PISD – Phosphatidylserine decarboxylase proenzyme, mitochondrial, Homo sapiens (entries 1 to 155 of 311)

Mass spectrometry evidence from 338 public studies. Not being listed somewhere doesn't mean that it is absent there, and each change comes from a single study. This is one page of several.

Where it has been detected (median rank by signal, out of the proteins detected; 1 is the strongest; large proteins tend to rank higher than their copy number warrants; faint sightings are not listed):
• soleus muscle; no. 620 of 5800 (1 study)
• germinal vesicle oocytes; no. 1200 of 6000 (1 study)
• 2-cell embryo; no. 1500 of 6100 (1 study)
• blastocyst; no. 1700 of 5800 (1 study)
• SCaBER cells; no. 1800 of 5400 (1 study)
• VL-17A cells; no. 2000 of 6100 (1 study)
• proximal tubular epithelial cells; no. 2100 of 6400 (1 study)
• CD4+ T cells; no. 2300 of 7700 (1 study)
• Hep3B2.1-7 cells; no. 2300 of 6600 (1 study)
• LS174T cells; no. 2400 of 6000 (1 study)
• HBLAK cells; no. 1500 of 2400 (1 study)
• JHOC-5 cells; no. 2600 of 6900 (2 studies, 1600 to 3600)
• KM12SM cells; no. 2600 of 6700 (1 study)
• mesangial cells; no. 2700 of 6800 (1 study)
• AMO-1 cells; no. 2400 of 5300 (1 study)
• induced hepatocytes; no. 2500 of 5900 (1 study)
• OVCAR-3 cells; no. 3100 of 8700 (2 studies, 2000 to 4100)
• OV231 cells; no. 2900 of 7200 (1 study)
• anterior lens capsule; no. 2500 of 5500 (1 study)
• RH36 cells; no. 2200 of 4300 (1 study)
• skeletal muscle; no. 2600 of 5100 (1 study)
• tumor pericytes; no. 2700 of 5600 (1 study)
• HL-60 cells; no. 2700 of 5500 (4 studies, 2500 to 3600)
• skin tumor; no. 2900 of 6500 (1 study)
• prefrontal cortex; no. 3400 of 8500 (1 study)
• adrenal gland; no. 2900 of 6300 (1 study)
• interventricular septum; no. 2700 of 5400 (1 study)
• head and neck squamous cell carcinoma tumor; no. 3500 of 9200 (1 study)
• KM12C cells; no. 3100 of 6800 (1 study)
• A431 cells; no. 3400 of 8000 (2 studies, 2100 to 4600)
• PEO1 cells; no. 3000 of 6300 (1 study)
• MV4-11 cells; no. 3500 of 8400 (2 studies, 1700 to 5300)
• HUVEC-CS cells; no. 2900 of 5900 (1 study)
• naive pluripotent stem cells; no. 2500 of 4300 (1 study)
• renal proximal tubular epithelial cells (Homo sapiens with BK polyomavirus); no. 3100 of 6400 (1 study)
• left ventricle; no. 3000 of 6200 (3 studies, 2700 to 3600)
• GP2d cells; no. 3200 of 6700 (1 study)
• renal proximal tubular epithelial cells; no. 3100 of 6400 (1 study)
• Huh7 cells (Homo sapiens with SARS coronavirus); no. 3100 of 6500 (1 study)
• heart; no. 2500 of 4200 (1 study)
• SU.86.86 cells; no. 3500 of 7900 (1 study)
• RKO cells; no. 3300 of 7000 (5 studies, 2200 to 4100)
• HepG2 cells; no. 3500 of 7700 (13 studies, middle half 3000 to 3800)
• iPSC-derived retinal pigment epithelium; no. 3500 of 7600 (1 study)
• brain microvascular endothelial cells; no. 2900 of 5300 (1 study)
• DAOY cells; no. 3300 of 7000 (1 study)
• HaCaT cells; no. 3800 of 9000 (2 studies, 3300 to 4300)
• fibroblasts (Homo sapiens with Human betaherpesvirus 5); no. 3300 of 6900 (1 study)
• dermal fibroblasts; no. 3500 of 7500 (2 studies, 1500 to 5500)
• temporal cortex; no. 2800 of 4800 (2 studies, 2500 to 3100)
• colorectal cancer organoids; no. 3300 of 6400 (1 study)
• NCI-H1568 cells; no. 3500 of 7200 (1 study)
• myocardium; no. 3200 of 6000 (1 study)
• ovarian clear cell carcinoma cells; no. 3300 of 6100 (1 study)
• SNU-423 cells; no. 3400 of 6600 (1 study)
• OVCAR-8 cells; no. 3200 of 6000 (1 study)
• hepatocytes; no. 3000 of 5200 (2 studies)
• Huh7 cells (Homo sapiens with Severe acute respiratory syndrome coronavirus 2); no. 3200 of 5900 (2 studies, 2600 to 3800)
• LNCaP AI cells; no. 3500 of 6700 (1 study)
• bladder cancer cell lines; no. 3000 of 4900 (1 study)
• CA1 region of hippocampus; no. 3100 of 5300 (1 study)
• bone marrow plasma cells; no. 3300 of 5900 (1 study)
• KYSE-270 cells; no. 4000 of 8300 (1 study)
• DLD-1 cells; no. 4200 of 8900 (3 studies, 3000 to 4700)
• T2 cells; no. 3000 of 4700 (1 study)
• OV81.2 cells; no. 3800 of 7200 (1 study)
• kidney cortex; no. 3500 of 6200 (1 study)
• A375 cells; no. 4200 of 9000 (1 study)
• SNU-C5 cells (Homo sapiens with Escherichia coli); no. 4300 of 9100 (1 study)
• UM-UC-3 cells; no. 3200 of 5200 (1 study)
• 1321N1 cells; no. 4700 of 11000 (1 study)
• cerebral cortex; no. 3500 of 6100 (2 studies, 2900 to 4200)
• NALM-6 cells; no. 4100 of 8100 (1 study)
• SKOV3-IP1 cells; no. 3600 of 6300 (1 study)
• HMC3 cells; no. 4100 of 8100 (2 studies, 3400 to 4800)
• SCC13 cells; no. 3000 of 4400 (1 study)
• PSN1 cells; no. 4300 of 8900 (1 study)
• HCT116 cells; no. 3800 of 6700 (13 studies, middle half 3500 to 4400)
• SD-1 cells; no. 3500 of 5700 (1 study)
• cultured adipocytes; no. 3600 of 6000 (1 study)
• kidney tubulointerstitium; no. 3800 of 6800 (1 study)
• SNU-C5 cells; no. 4100 of 8000 (1 study)
• breast tumor; no. 3100 of 4600 (1 study)
• kidney; no. 3400 of 5400 (2 studies, 2700 to 4200)
• right atrium; no. 3400 of 5300 (1 study)
• embryonic stem cells; no. 3900 of 7200 (3 studies, 3100 to 6000)
• stem cell-derived cerebral organoids; no. 3500 of 5600 (1 study)
• CaOV3 cells; no. 3300 of 5000 (1 study)
• perirhinal cortex; no. 3300 of 4900 (1 study)
• MEL202 R625G-DEG cells; no. 4100 of 7900 (1 study)
• RD cells; no. 4100 of 7700 (2 studies, 2700 to 5500)
• SET-2 cells; no. 3600 of 5900 (1 study)
• U2OS cells; no. 4000 of 7400 (9 studies, middle half 2800 to 4400)
• SKM-1 cells; no. 3600 of 6000 (1 study)
• iPSC-derived cardiomyocytes; no. 4300 of 8500 (2 studies, 4000 to 4700)
• frontal cortex; no. 3500 of 5500 (2 studies, 2300 to 4800)
• ME-1 cells; no. 3600 of 5800 (1 study)
• SW480 cells; no. 4400 of 8500 (3 studies, 3400 to 5200)
• organotypic epidermis; no. 3900 of 6700 (1 study)
• monocyte-derived macrophages; no. 3500 of 5500 (2 studies, 2600 to 4500)
• hippocampus; no. 3400 of 5000 (2 studies, 3300 to 3500)
• N/TERT-1 keratinocytes; no. 4000 of 6900 (1 study)
• skin organoid epidermis; no. 4000 of 7100 (1 study)
• K029A cells; no. 3900 of 6600 (1 study)
• liver; no. 3500 of 5400 (6 studies, 2200 to 4400)
• K562 cells; no. 4200 of 7600 (10 studies, middle half 3400 to 4800)
• induced pluripotent stem cells; no. 4300 of 7900 (9 studies, middle half 3700 to 4400)
• 293T cells; no. 4200 of 7600 (1 study)
• 1BR3-hTERT cells; no. 4100 of 7400 (1 study)
• Hs 578T cells; no. 3700 of 5800 (1 study)
• bronchial epithelial cells (Homo sapiens with Severe acute respiratory syndrome-related coronavirus); no. 3600 of 5400 (1 study)
• KG-1 cells; no. 3800 of 6000 (1 study)
• primary hepatocytes; no. 3600 of 5400 (2 studies, 3100 to 4000)
• HAP1 cells; no. 4100 of 7100 (8 studies, middle half 3800 to 4800)
• MIA PaCa-2 cells; no. 4300 of 7700 (2 studies, 4200 to 4300)
• mesenchymal stem cells; no. 3800 of 6300 (1 study)
• HT-1080 cells; no. 4400 of 8200 (3 studies, 1600 to 5700)
• left atrium; no. 3500 of 5300 (1 study)
• SK-BR-3 cells; no. 3700 of 5700 (2 studies, 3500 to 3900)
• 293T cells (Homo sapiens with Severe acute respiratory syndrome coronavirus 2); no. 4200 of 7600 (1 study)
• kidney tubular epithelial cells; no. 4700 of 9200 (1 study)
• trophectoderm-like cells; no. 4500 of 8600 (1 study)
• RCC4 cells; no. 3900 of 6300 (1 study)
• UT-7 cells; no. 3800 of 5900 (1 study)
• bronchial epithelial cells (Homo sapiens with Severe acute respiratory syndrome coronavirus 2); no. 3600 of 5400 (1 study)
• SW620 cells; no. 4100 of 6800 (1 study)
• prostate cancer cells; no. 4600 of 8400 (2 studies, 4500 to 4600)
• HT-29 cells; no. 4500 of 8300 (4 studies, 1900 to 5400)
• MCF-7 cells; no. 4400 of 7600 (12 studies, middle half 3600 to 4700)
• bronchial epithelial cells; no. 3700 of 5500 (1 study)
• HEK293T cells (Homo sapiens with Severe acute respiratory syndrome coronavirus 2); no. 3700 of 5200 (1 study)
• jejunal enterocytes; no. 4000 of 6200 (1 study)
• A-498 cells; no. 4400 of 7400 (1 study)
• telencephalic organoids; no. 3900 of 5900 (1 study)
• iPSC-derived myoblasts; no. 3800 of 5700 (1 study)
• Huh7 cells; no. 4400 of 7600 (7 studies, 3000 to 5700)
• IMR-90 cells; no. 4400 of 7500 (1 study)
• MEG-01 cells; no. 4400 of 7300 (2 studies, 4100 to 4600)
• retinal pigment epithelium; no. 4300 of 7100 (1 study)
• LNCaP cells; no. 4200 of 6600 (3 studies, 3800 to 4800)
• cholangiocytes; no. 4400 of 7500 (1 study)
• dermal microvascular endothelial cells; no. 4200 of 6700 (2 studies)
• Jurkat cells; no. 4500 of 7600 (6 studies, 1500 to 5200)
• HEK293T cells; no. 4400 of 7300 (17 studies, middle half 3500 to 4700)
• Kasumi-1 cells; no. 4000 of 5900 (1 study)
• gastric cancer cell lines; no. 4500 of 7500 (1 study)
• MM.1S cells; no. 4800 of 8300 (1 study)
• PL-21 cells; no. 4000 of 5700 (1 study)
• fibroblasts; no. 4500 of 7200 (2 studies, 4100 to 4800)
• MCF10A cells; no. 4500 of 7200 (3 studies, 4000 to 5100)
• PLB-985 cells; no. 4100 of 5900 (1 study)
• white matter; no. 4400 of 6900 (1 study)
• LS180 cells; no. 5500 of 11000 (1 study)
• U937 cells; no. 4500 of 7300 (1 study)
• Ramos cells; no. 4400 of 6800 (1 study)